Title: Nucleotides and nucleosides in mouse KPC FC1245 pancreatic cancer cells carrying a non-targeting guide

KPC FC1245 cells come from a mouse pancreatic tumour driven by mutant Kras and p53. These control cells carry a doxycycline-inducible CRISPR/Cas9 system with a non-targeting guide RNA and were grown for two days in medium with added cytidine. A targeted panel of adenine, cytosine and uracil nucleotides, cytidine, uridine and UDP-hexose was measured in methanol extracts.

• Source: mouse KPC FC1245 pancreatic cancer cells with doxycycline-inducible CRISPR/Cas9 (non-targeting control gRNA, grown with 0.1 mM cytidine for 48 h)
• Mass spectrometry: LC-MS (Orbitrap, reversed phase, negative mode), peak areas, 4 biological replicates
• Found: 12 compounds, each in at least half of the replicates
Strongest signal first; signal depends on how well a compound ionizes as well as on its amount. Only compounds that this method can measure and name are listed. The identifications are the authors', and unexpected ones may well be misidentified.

rank	name
1	ATP
2	AMP
3	ADP
4	UTP
5	UDP-hexose
6	UDP
7	CTP
8	Uridine
9	Cytidine
10	UMP
11	CDP
12	CMP

ATP gives by far the strongest signal, followed by ADP and AMP, which fits the adenine nucleotide pool being the largest in growing cells. UTP, UDP and UDP-hexose rank above the cytosine nucleotides. Peak areas depend on how well each compound ionizes, so comparisons between different metabolites are only rough.